Vanillin

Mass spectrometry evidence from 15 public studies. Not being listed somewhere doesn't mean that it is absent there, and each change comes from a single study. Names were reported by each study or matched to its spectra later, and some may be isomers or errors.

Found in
• cecal contents (Mus musculus)	2 studies
• mother bulb (Corydalis yanhusuo)	1 study
• son bulb (Corydalis yanhusuo)	1 study
• blood plasma (Homo sapiens)	1 study
• jejunum lumen (Homo sapiens)	1 study
• intestinal lumen (Homo sapiens)	1 study
• stool (Homo sapiens)	1 study
• blood serum (Homo sapiens)	1 study
• feces (Homo sapiens)	1 study
• urine (Homo sapiens)	1 study
• urine (Mus musculus with Citrobacter portucalensis)	1 study
• cecum (Mus musculus with Escherichia coli)	1 study
• cecum (Mus musculus)	1 study
• cecal contents (Mus musculus with Eggerthella lenta)	1 study
• large intestine contents (Mus musculus)	1 study
• large intestine contents (Mus musculus with Eggerthella lenta)	1 study
• small intestine contents (Mus musculus)	1 study
• small intestine contents (Mus musculus with Eggerthella lenta)	1 study
• stomach contents (Mus musculus)	1 study
• proximal small intestine contents (Mus musculus)	1 study
• mid small intestine contents (Mus musculus)	1 study
• distal small intestine contents (Mus musculus)	1 study
• colon contents (Mus musculus)	1 study
• colon (Mus musculus)	1 study
• fruit (Phoenix dactylifera)	1 study
• urine (Rattus norvegicus)	1 study
• feces (microbial community with Homo sapiens)	1 study

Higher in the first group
• human feces | colorectal adenoma vs healthy controls | 1.7-fold (n=30)
• human feces | colorectal cancer vs healthy controls | 1.5-fold (n=30)
• mother bulbs of field-grown Corydalis yanhusuo | maturity period vs expansion period | 1.6-fold (n=3)

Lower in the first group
• son bulbs of field-grown Corydalis yanhusuo | maturity period vs expansion period | 1.6-fold (n=3)
• urine of adult male Swiss Webster mice | conventional microbiota vs germ-free | 1.6-fold (n=3)

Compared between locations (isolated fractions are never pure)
• Corydalis yanhusuo | son bulb vs mother bulb, expansion period | 2.5-fold higher (n=3)